== Saccharomyces cerevisiae YKL091C, CRAL-TRIO domain-containing protein YKL091C ==

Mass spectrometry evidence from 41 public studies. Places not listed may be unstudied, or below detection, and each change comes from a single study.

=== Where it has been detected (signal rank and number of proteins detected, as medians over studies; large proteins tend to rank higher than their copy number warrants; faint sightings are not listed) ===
colonies	no. 1400 of 2500 (1 study)
cultured cells	no. 1700 of 3800 (33 studies, middle half 1400 to 2300)

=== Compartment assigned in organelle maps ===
nucleus	yeast cells

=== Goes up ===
wild-type Saccharomyces cerevisiae cells grown in SCD medium; tunicamycin (4 h) vs untreated: 6.3-fold (n=4)
wild-type Saccharomyces cerevisiae cells grown in SCD medium; tunicamycin (2 h) vs untreated: 2.7-fold (n=4)
wild-type Saccharomyces cerevisiae cells grown in SCD medium; rpn4 deletion vs wild type, both untreated: 4.9-fold (n=4)
wild-type Saccharomyces cerevisiae cells grown in SCD medium; tunicamycin (4 h) vs untreated, in rpn4 deletion cells: 1.8-fold (n=4)
glucose-limited chemostat cultures of Saccharomyces cerevisiae CEN.PK113-7D; two-compartment scale-down system with glucose gradients vs single well-mixed chemostat: 1.7-fold (n=18)
Saccharomyces cerevisiae cells grown in synthetic complete glucose medium; ups1Δ vs wild type: 1.5-fold (n=4)
Saccharomyces cerevisiae cells; 42 °C for 60 min vs 25 °C, wild type: 7.2-fold (n=3)
Saccharomyces cerevisiae BY4741 cells; 2 h glycerol at 37°C vs glucose, wild type: 3.1-fold (n=4)
whole-cell homogenate of Saccharomyces cerevisiae (strain SSY122) cells grown in SCD medium; 8 mM DTT (2 h) vs untreated: 2.1-fold (n=3)
whole-cell homogenate of Saccharomyces cerevisiae (strain SSY122) cells grown in SCD medium; 2 ug/ml tunicamycin (3 h) vs untreated: 2.3-fold (n=3)
Saccharomyces cerevisiae cells; ethanol vs glucose as carbon source, wild type: 2.6-fold (n=4)
haploid Saccharomyces cerevisiae cells grown in SCD medium; prior heat shock vs no heat shock, 1 h glucose starvation: 2.1-fold (n=4)
haploid Saccharomyces cerevisiae cells grown in SCD medium; prior heat shock vs no heat shock, 1 h glucose starvation with antimycin A: 2.6-fold (n=4)

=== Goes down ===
Saccharomyces cerevisiae chemostat cultures at dilution rate 0.2 per hour; nitrogen limitation (C/N 30) vs carbon limitation: 1.5-fold (n=2)
Saccharomyces cerevisiae chemostat cultures at dilution rate 0.2 per hour; nitrogen limitation (C/N 50) vs carbon limitation: 1.6-fold (n=2)
Saccharomyces cerevisiae anchor-away strain cells; Hsf1 depletion with Msn2/Msn4 deletion vs control strain, at 37 °C for 30 min: 2.5-fold (n=3)
Saccharomyces cerevisiae anchor-away strain cells; Hsf1 depletion with Msn2/Msn4 deletion vs control strain, at 42 °C for 30 min: quantified only in Control 42C (n=3)
Saccharomyces cerevisiae cells; 2 h recovery vs YPE growth, wild type: 1.7-fold (n=3)
Saccharomyces cerevisiae W303-derived yeast cells; pho81 deletion vs wild type, both under phosphate starvation: 1.7-fold (n=3)
Saccharomyces cerevisiae W303-derived yeast cells; atg13 pho81 double deletion vs wild type, both under phosphate starvation: 1.8-fold (n=3)